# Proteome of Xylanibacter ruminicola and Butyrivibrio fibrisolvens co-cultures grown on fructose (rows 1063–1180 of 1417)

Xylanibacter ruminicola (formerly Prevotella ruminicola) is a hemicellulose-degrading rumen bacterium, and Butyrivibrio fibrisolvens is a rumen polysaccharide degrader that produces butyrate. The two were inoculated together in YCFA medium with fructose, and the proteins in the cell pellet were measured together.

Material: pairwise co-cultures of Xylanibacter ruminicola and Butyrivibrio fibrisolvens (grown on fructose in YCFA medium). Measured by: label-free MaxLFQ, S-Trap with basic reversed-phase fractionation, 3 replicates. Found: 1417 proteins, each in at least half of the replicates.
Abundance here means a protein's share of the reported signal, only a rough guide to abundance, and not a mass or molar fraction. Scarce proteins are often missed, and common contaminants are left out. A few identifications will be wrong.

| Rank | Gene or accession | Description | Share (ppm) | Seen in |
| --- | --- | --- | --- | --- |
| 1063 | SHI25294.1 | transcriptional regulator, CarD family | 61 | 2/3 |
| 1064 | SHI24066.1 | segregation and condensation protein B | 61 | 2/3 |
| 1065 | SHH94768.1 | prepilin-type N-terminal cleavage/methylation domain-containing protein | 60 | 3/3 |
| 1066 | SHH67574.1 | anti-sigma B factor antagonist | 60 | 3/3 |
| 1067 | SHH92879.1 | Methyltransferase domain-containing protein | 60 | 3/3 |
| 1068 | SHI28919.1 | putative TIM-barrel protein, nifR3 family | 59 | 3/3 |
| 1069 | SHI38116.1 | mannose-6-phosphate isomerase, type 1 | 59 | 2/3 |
| 1070 | SHH48467.1 |  | 59 | 3/3 |
| 1071 | SHI22466.1 | Arsenate reductase, glutaredoxin family | 59 | 3/3 |
| 1072 | SHH02283.1 | argininosuccinate lyase | 59 | 3/3 |
| 1073 | SHI20726.1 | ribosomal protein L11 methyltransferase | 58 | 3/3 |
| 1074 | SHI03827.1 | NDP-sugar epimerase, includes UDP-GlcNAc-inverting 4,6-dehydratase FlaA1 and capsular polysaccharide biosynthesis protein EpsC | 58 | 3/3 |
| 1075 | SHI11599.1 | alpha-galactosidase | 58 | 3/3 |
| 1076 | SHI12984.1 | Polysaccharide pyruvyl transferase | 58 | 3/3 |
| 1077 | SHI60030.1 | DNA helicase-2 / ATP-dependent DNA helicase PcrA | 58 | 3/3 |
| 1078 | SHH58089.1 | O-Glycosyl hydrolase | 58 | 3/3 |
| 1079 | SHI95455.1 | 6-phosphofructokinase 1 | 58 | 3/3 |
| 1080 | SHI18848.1 | nicotinate-nucleotide--dimethylbenzimidazole phosphoribosyltransferase | 57 | 3/3 |
| 1081 | SHH82284.1 | two-component system, chemotaxis family, response regulator CheV | 57 | 3/3 |
| 1082 | SHI29196.1 | transcriptional regulator, BadM/Rrf2 family | 57 | 3/3 |
| 1083 | SHH66607.1 | Sugar phosphate isomerase/epimerase | 57 | 3/3 |
| 1084 | SHI55288.1 | Trypsin-like peptidase domain-containing protein | 57 | 3/3 |
| 1085 | SHI50315.1 | ribonucleoside-triphosphate reductase class III catalytic subunit | 57 | 3/3 |
| 1086 | SHI17545.1 | N6-L-threonylcarbamoyladenine synthase | 57 | 3/3 |
| 1087 | SHI21747.1 | 2-enoate reductase | 57 | 3/3 |
| 1088 | SHI10877.1 | hypothetical protein SAMN02745229_01451 | 57 | 3/3 |
| 1089 | SHH55513.1 | phosphatidylserine decarboxylase | 56 | 3/3 |
| 1090 | SHH94021.1 | Right handed beta helix region | 56 | 3/3 |
| 1091 | SHI22010.1 | Putative adhesin | 56 | 2/3 |
| 1092 | SHI33074.1 | dolichol-phosphate mannosyltransferase | 56 | 2/3 |
| 1093 | SHI28042.1 | NUDIX domain-containing protein | 56 | 3/3 |
| 1094 | SHI25975.1 | TatD DNase family protein | 56 | 3/3 |
| 1095 | SHI78446.1 | protein of unknown function | 56 | 3/3 |
| 1096 | SHI23171.1 | 16S rRNA pseudouridine516 synthase | 56 | 3/3 |
| 1097 | SHI17437.1 | flagellar protein FliS | 56 | 2/3 |
| 1098 | SHI17479.1 | hypothetical protein SAMN02745229_01859 | 56 | 2/3 |
| 1099 | SHI21986.1 | Putative restriction endonuclease | 55 | 3/3 |
| 1100 | SHH43655.1 | GTP-binding protein LepA | 55 | 3/3 |
| 1101 | SHI20403.1 | YbbR domain-containing protein | 55 | 2/3 |
| 1102 | SHI04586.1 | Spore germination protein YaaH | 55 | 3/3 |
| 1103 | SHI20696.1 | thiamine biosynthesis protein ThiI | 55 | 3/3 |
| 1104 | SHI18616.1 | dihydroneopterin aldolase / 2-amino-4-hydroxy-6-hydroxymethyldihydropteridine diphosphokinase | 55 | 3/3 |
| 1105 | SHH69867.1 | agmatine deiminase | 55 | 3/3 |
| 1106 | SHI17812.1 | HDIG domain-containing protein | 55 | 3/3 |
| 1107 | SHI25252.1 | Uncharacterized membrane-anchored protein YitT, contains DUF161 and DUF2179 domains | 54 | 2/3 |
| 1108 | SHI22187.1 | SatD family (SatD) | 54 | 3/3 |
| 1109 | SHI15632.1 | flagellar motor switch protein FliG | 54 | 2/3 |
| 1110 | SHI26106.1 | hypothetical protein SAMN02745229_02526 | 54 | 3/3 |
| 1111 | SHI97044.1 | hypothetical protein SAMN02745229_03913 | 54 | 3/3 |
| 1112 | SHH82556.1 | MoxR-like ATPase | 53 | 3/3 |
| 1113 | SHI17771.1 | diguanylate cyclase (GGDEF) domain-containing protein | 53 | 3/3 |
| 1114 | SHI33166.1 | RmlD substrate binding domain-containing protein | 53 | 3/3 |
| 1115 | SHH03867.1 | glutamate 5-kinase | 53 | 3/3 |
| 1116 | SHI49161.1 | DNA-binding transcriptional regulator, MarR family | 53 | 3/3 |
| 1117 | SHI11147.1 | hypothetical protein SAMN02745229_01469 | 53 | 2/3 |
| 1118 | SHI97263.1 | DNA-damage-inducible protein J | 53 | 3/3 |
| 1119 | SHI04187.1 | Glycosyltransferase, GT2 family | 53 | 3/3 |
| 1120 | SHI43266.1 | Polygalacturonase | 53 | 2/3 |
| 1121 | SHH88871.1 | penicillin-binding protein 2 | 53 | 3/3 |
| 1122 | SHI15143.1 | homoserine O-succinyltransferase | 52 | 3/3 |
| 1123 | SHI19981.1 | pectinesterase | 52 | 3/3 |
| 1124 | SHH43112.1 | FRG domain-containing protein | 52 | 3/3 |
| 1125 | SHI24423.1 | PilZ domain-containing protein | 52 | 2/3 |
| 1126 | SHI37999.1 | hypothetical protein SAMN02745229_02986 | 52 | 3/3 |
| 1127 | SHI35931.1 | beta-glucosidase | 52 | 3/3 |
| 1128 | SHI27677.1 | hypothetical protein SAMN02745229_02661 | 52 | 2/3 |
| 1129 | SHI16710.1 | beta-galactosidase | 51 | 3/3 |
| 1130 | SHI03572.1 | Glycosyltransferase involved in cell wall bisynthesis | 51 | 3/3 |
| 1131 | SHI72168.1 | nicotinate-nucleotide pyrophosphorylase [carboxylating] | 51 | 2/3 |
| 1132 | SHI63044.1 | EDD domain protein, DegV family | 51 | 2/3 |
| 1133 | SHH87683.1 | Zinc dependent phospholipase C | 51 | 2/3 |
| 1134 | SHJ10340.1 | ATP-binding cassette, subfamily B | 51 | 3/3 |
| 1135 | SHI95015.1 | hypothetical protein SAMN02745229_03883 | 51 | 2/3 |
| 1136 | SHI15188.1 | DNA-binding transcriptional regulator, MarR family | 51 | 3/3 |
| 1137 | SHH03784.1 | DNA segregation ATPase FtsK/SpoIIIE, S-DNA-T family | 50 | 3/3 |
| 1138 | SHI28872.1 | ornithine carbamoyltransferase | 50 | 2/3 |
| 1139 | SHI11783.1 | DNA primase | 50 | 3/3 |
| 1140 | SHI38237.1 | 4-O-beta-D-mannosyl-D-glucose phosphorylase | 50 | 3/3 |
| 1141 | SHH66913.1 | spermidine synthase | 50 | 3/3 |
| 1142 | SHI23265.1 | radical SAM-linked protein | 50 | 3/3 |
| 1143 | SHH93306.1 | hypothetical protein SAMN02745229_01215 | 50 | 3/3 |
| 1144 | SHI18556.1 | Beta-lactamase superfamily domain-containing protein | 50 | 2/3 |
| 1145 | SHI15765.1 | fructuronate reductase | 49 | 3/3 |
| 1146 | SHH44933.1 | Isopentenyldiphosphate isomerase | 49 | 3/3 |
| 1147 | SHI26131.1 | UDP-N-acetylglucosamine-N-acetylmuramylpentapeptide N-acetylglucosamine transferase | 49 | 3/3 |
| 1148 | SHJ07803.1 | Acetyltransferase (GNAT) family protein | 49 | 3/3 |
| 1149 | SHI20843.1 | DNA replication and repair protein RecR | 49 | 2/3 |
| 1150 | SHI20489.1 | Excinuclease ABC subunit B | 48 | 3/3 |
| 1151 | SHI03612.1 | hypothetical protein SAMN02745229_01340 | 48 | 2/3 |
| 1152 | SHI22394.1 | Condensation domain-containing protein | 48 | 2/3 |
| 1153 | SHI33128.1 | Sugar phosphate isomerase/epimerase | 48 | 3/3 |
| 1154 | SHH12516.1 | ribonuclease R | 48 | 3/3 |
| 1155 | SHI88957.1 | Glycosyl transferase family 2 | 48 | 2/3 |
| 1156 | SHH12339.1 | beta-galactosidase | 47 | 3/3 |
| 1157 | SHI25025.1 | Transcriptional regulator, contains XRE-family HTH domain | 47 | 3/3 |
| 1158 | SHI22830.1 | Uncharacterized membrane protein YfhO | 47 | 2/3 |
| 1159 | SHI94580.1 | diaminopimelate decarboxylase | 47 | 3/3 |
| 1160 | SHH84140.1 | DNA-binding transcriptional regulator, MarR family | 47 | 3/3 |
| 1161 | SHI59160.1 | tRNA pseudouridine55 synthase | 47 | 2/3 |
| 1162 | SHI60124.1 | 23S rRNA (uracil-5-)-methyltransferase RumA | 47 | 3/3 |
| 1163 | SHI59895.1 | transcriptional regulator, ArgR family | 46 | 3/3 |
| 1164 | SHI34827.1 | 16S rRNA (cytidine1402-2'-O)-methyltransferase | 46 | 2/3 |
| 1165 | SHI24000.1 | DNA-binding response regulator, OmpR family, contains REC and winged-helix (wHTH) domain | 46 | 3/3 |
| 1166 | SHI33250.1 | FAD dependent oxidoreductase | 46 | 2/3 |
| 1167 | SHH90006.1 | Dynamin family protein | 46 | 3/3 |
| 1168 | SHI34596.1 | Guanylate kinase | 46 | 3/3 |
| 1169 | SHI12637.1 | hypothetical protein SAMN02745229_01549 | 46 | 3/3 |
| 1170 | SHH03082.1 | queuine tRNA-ribosyltransferase | 46 | 3/3 |
| 1171 | SHI18432.1 | ATPase components of ABC transporters with duplicated ATPase domains | 45 | 3/3 |
| 1172 | SHH94075.1 | hypothetical protein SAMN02745229_01249 | 45 | 3/3 |
| 1173 | SHI55519.1 | Ig-like domain (group 3) | 45 | 3/3 |
| 1174 | SHI04405.1 | DNA replication protein DnaC | 45 | 3/3 |
| 1175 | SHI40031.1 | molecular chaperone DnaJ | 45 | 3/3 |
| 1176 | SHH68108.1 | aminotransferase | 44 | 3/3 |
| 1177 | SHH85822.1 | Lysophospholipase L1 | 44 | 3/3 |
| 1178 | SHI31434.1 | glucose-1-phosphate cytidylyltransferase | 44 | 2/3 |
| 1179 | SHI39250.1 | GntR family transcriptional regulator | 44 | 2/3 |
| 1180 | SHH54242.1 | stage V sporulation protein D (sporulation-specific penicillin-binding protein) | 44 | 3/3 |